11-beta-hydroxysteroid dehydrogenase 1A (HSD1) in Arabidopsis thaliana

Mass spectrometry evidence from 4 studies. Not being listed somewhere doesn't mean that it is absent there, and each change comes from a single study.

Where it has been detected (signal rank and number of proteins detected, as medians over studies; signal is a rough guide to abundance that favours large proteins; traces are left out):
  seed — no. 19 of 4600 (2 studies, 5 to 33)

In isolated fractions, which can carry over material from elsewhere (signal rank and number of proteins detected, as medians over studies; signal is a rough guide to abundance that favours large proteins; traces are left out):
  seed, polysomes — no. 8 of 5300 (1 study)
  seed, monosomes — no. 10 of 6300 (1 study)

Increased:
  Cvi-0 vs Col-0, imbibed seeds, monosomal fraction, in seeds of Arabidopsis thaliana accession Cvi-0 vs seeds of Arabidopsis thaliana accession Col-0: 2.7x (n=3)
  Cvi-0 vs Col-0, imbibed seeds, polysomal fraction, in seeds of Arabidopsis thaliana accession Cvi-0 vs seeds of Arabidopsis thaliana accession Col-0: 2.1x (n=3)
  lon1-1 mutant vs wild type Col-0, in 8-day-old dark-grown seedlings of Arabidopsis thaliana: 2x (n=3)

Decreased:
  48 h vs 26 h after imbibition, in seeds of Arabidopsis thaliana Col-0: 3.5x (n=3)
  72 h vs 48 h after imbibition, in seeds of Arabidopsis thaliana Col-0: 58x (n=3)
  imbibed (48 h) vs freshly harvested seeds, polysomal fraction, in seeds of Arabidopsis thaliana accession Col-0: 3.5x (n=3)